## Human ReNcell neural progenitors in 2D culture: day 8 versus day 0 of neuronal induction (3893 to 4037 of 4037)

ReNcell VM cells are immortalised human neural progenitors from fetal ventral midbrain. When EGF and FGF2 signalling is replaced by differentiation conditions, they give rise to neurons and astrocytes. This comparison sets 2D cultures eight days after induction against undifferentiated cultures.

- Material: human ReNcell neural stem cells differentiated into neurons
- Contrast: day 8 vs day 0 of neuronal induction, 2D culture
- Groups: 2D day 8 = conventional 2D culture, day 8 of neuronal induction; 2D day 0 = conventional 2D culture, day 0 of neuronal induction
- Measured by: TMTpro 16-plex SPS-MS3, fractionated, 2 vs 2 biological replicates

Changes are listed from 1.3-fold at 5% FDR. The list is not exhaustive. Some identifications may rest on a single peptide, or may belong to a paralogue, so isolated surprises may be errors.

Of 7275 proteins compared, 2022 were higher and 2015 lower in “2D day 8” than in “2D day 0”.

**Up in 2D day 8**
- ELP4 [1.3-fold, 2/2 agree]
- TRMT11 [1.3-fold, 2/2 agree]
- MDP1 [1.3-fold, 2/2 agree]
- PCMT1 [1.3-fold, 2/2 agree]
- TRAPPC11 [1.3-fold, 2/2 agree]
- HTT [1.3-fold, 2/2 agree]
- YWHAZ [1.3-fold, 2/2 agree]
- ACAP2 [1.3-fold, 2/2 agree]
- WASHC2C [1.3-fold, 2/2 agree]
- MAP4K3 [1.3-fold, 2/2 agree]
- PDIA3 [1.3-fold, 2/2 agree]
- TRAPPC10 [1.3-fold, 2/2 agree]
- ANKRD13A [1.3-fold, 2/2 agree]
- AAK1 [1.3-fold, 2/2 agree]
- CTSA [1.3-fold, 2/2 agree]
- MTSS2 [1.3-fold, 2/2 agree]
- MVK [1.3-fold, 2/2 agree]
- SDHAF4 [1.3-fold, 2/2 agree]
- PAFAH1B3 [1.3-fold, 2/2 agree]
- NBAS [1.3-fold, 2/2 agree]
- ECHS1 [1.3-fold, 2/2 agree]
- PYGL [1.3-fold, 2/2 agree]
- EVI5 [1.3-fold, 2/2 agree]
- ARPC2 [1.3-fold, 2/2 agree]
- AGPS [1.3-fold, 2/2 agree]
- CSPG4 [1.3-fold, 2/2 agree]
- HGS [1.3-fold, 2/2 agree]
- CDC42EP1 [1.3-fold, 2/2 agree]
- STX5 [1.3-fold, 2/2 agree]
- PBX1 [1.3-fold, 2/2 agree]
- PIGO [1.3-fold, 2/2 agree]
- FAS [1.3-fold, 2/2 agree]
- DOCK10 [1.3-fold, 2/2 agree]
- VPS13A [1.3-fold, 2/2 agree]
- SAR1A [1.3-fold, 2/2 agree]
- SUGP2 [1.3-fold, 2/2 agree]
- VPS39 [1.3-fold, 2/2 agree]
- IFT57 [1.3-fold, 2/2 agree]
- RABEP1 [1.3-fold, 2/2 agree]
- PSMB9 [1.3-fold, 2/2 agree]
- PPP2R5D [1.3-fold, 2/2 agree]
- DSTN [1.3-fold, 2/2 agree]
- FHOD3 [1.3-fold, 2/2 agree]
- NOTCH2 [1.3-fold, 2/2 agree]
- IFT56 [1.3-fold, 2/2 agree]
- BORCS8 [1.3-fold, 2/2 agree]
- TP53BP2 [1.3-fold, 2/2 agree]
- NCK2 [1.3-fold, 2/2 agree]
- ANKRD16 [1.3-fold, 2/2 agree]
- MEAK7 [1.3-fold, 2/2 agree]
- STAU2 [1.3-fold, 2/2 agree]
- TACC1 [1.3-fold, 2/2 agree]
- OCRL [1.3-fold, 2/2 agree]
- PSME1 [1.3-fold, 2/2 agree]
- KCTD16 [1.3-fold, 2/2 agree]
- CEP97 [1.3-fold, 2/2 agree]
- FCHO2 [1.3-fold, 2/2 agree]
- BPIFA3 [1.3-fold, 2/2 agree]
- RHPN2 [1.3-fold, 2/2 agree]
- TRAPPC9 [1.3-fold, 2/2 agree]
- ARMH3 [1.3-fold, 2/2 agree]
- EMP3 [1.3-fold, 2/2 agree]
- PRMT9 [1.3-fold, 2/2 agree]
- IFT74 [1.3-fold, 2/2 agree]
- TRIM25 [1.3-fold, 2/2 agree]
- MPRIP [1.3-fold, 2/2 agree]
- TRAPPC3 [1.3-fold, 2/2 agree]
- KIF1C [1.3-fold, 2/2 agree]
- DVL2 [1.3-fold, 2/2 agree]
- ZNF618 [1.3-fold, 2/2 agree]
- ZNF423 [1.3-fold, 2/2 agree]
- MAST3 [1.3-fold, 2/2 agree]
- PRKD3 [1.3-fold, 2/2 agree]
- DYNLRB1 [1.3-fold, 2/2 agree]
- TMOD3 [1.3-fold, 2/2 agree]
- EPS15L1 [1.3-fold, 2/2 agree]

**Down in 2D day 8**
- PFKFB3 [1.3-fold, 2/2 agree]
- PUM1 [1.3-fold, 2/2 agree]
- ATG101 [1.3-fold, 2/2 agree]
- MRPL38 [1.3-fold, 2/2 agree]
- AFG2A [1.3-fold, 2/2 agree]
- NUP98 [1.3-fold, 2/2 agree]
- CCDC25 [1.3-fold, 2/2 agree]
- MED29 [1.3-fold, 2/2 agree]
- PMS2 [1.3-fold, 2/2 agree]
- CPD [1.3-fold, 2/2 agree]
- HELZ [1.3-fold, 2/2 agree]
- CHP1 [1.3-fold, 2/2 agree]
- NHERF2 [1.3-fold, 2/2 agree]
- RPUSD4 [1.3-fold, 2/2 agree]
- PXN [1.3-fold, 2/2 agree]
- PHLPP1 [1.3-fold, 2/2 agree]
- RPS6 [1.3-fold, 2/2 agree]
- VIRMA [1.3-fold, 2/2 agree]
- LTN1 [1.3-fold, 2/2 agree]
- MRPL12 [1.3-fold, 2/2 agree]
- RPS9 [1.3-fold, 2/2 agree]
- INTS6 [1.3-fold, 2/2 agree]
- KARS1 [1.3-fold, 2/2 agree]
- CDC34 [1.3-fold, 2/2 agree]
- RAPH1 [1.3-fold, 2/2 agree]
- EIF2AK1 [1.3-fold, 2/2 agree]
- BRD9 [1.3-fold, 2/2 agree]
- MATR3 [1.3-fold, 2/2 agree]
- XRCC5 [1.3-fold, 2/2 agree]
- PNISR [1.3-fold, 2/2 agree]
- CIZ1 [1.3-fold, 2/2 agree]
- BCL9 [1.3-fold, 2/2 agree]
- SRSF11 [1.3-fold, 2/2 agree]
- ATF7 [1.3-fold, 2/2 agree]
- C2CD3 [1.3-fold, 2/2 agree]
- HNRNPA0 [1.3-fold, 2/2 agree]
- YWHAH [1.3-fold, 2/2 agree]
- SOX2 [1.3-fold, 2/2 agree]
- DDX3Y [1.3-fold, 2/2 agree]
- MRPS16 [1.3-fold, 2/2 agree]
- CCAR1 [1.3-fold, 2/2 agree]
- TMEM223 [1.3-fold, 2/2 agree]
- MCC [1.3-fold, 2/2 agree]
- BCLAF1 [1.3-fold, 2/2 agree]
- ADA [1.3-fold, 2/2 agree]
- POGLUT2 [1.3-fold, 2/2 agree]
- UBASH3B [1.3-fold, 2/2 agree]
- CSNK1A1 [1.3-fold, 2/2 agree]
- HSPA8 [1.3-fold, 2/2 agree]
- OGT [1.3-fold, 2/2 agree]
- PHF5A [1.3-fold, 2/2 agree]
- MRNIP [1.3-fold, 2/2 agree]
- DCAF16 [1.3-fold, 2/2 agree]
- AKT2 [1.3-fold, 2/2 agree]
- STXBP4 [1.3-fold, 2/2 agree]
- RAD50 [1.3-fold, 2/2 agree]
- ECPAS [1.3-fold, 2/2 agree]
- EP400 [1.3-fold, 2/2 agree]
- USP16 [1.3-fold, 2/2 agree]
- MPHOSPH8 [1.3-fold, 2/2 agree]
- MED16 [1.3-fold, 2/2 agree]
- PRMT5 [1.3-fold, 2/2 agree]
- PBRM1 [1.3-fold, 2/2 agree]
- MBIP [1.3-fold, 2/2 agree]
- ZNF830 [1.3-fold, 2/2 agree]
- RBM25 [1.3-fold, 2/2 agree]
- DR1 [1.3-fold, 2/2 agree]
- NUP133 [1.3-fold, 2/2 agree]
- NFYB [1.3-fold, 2/2 agree]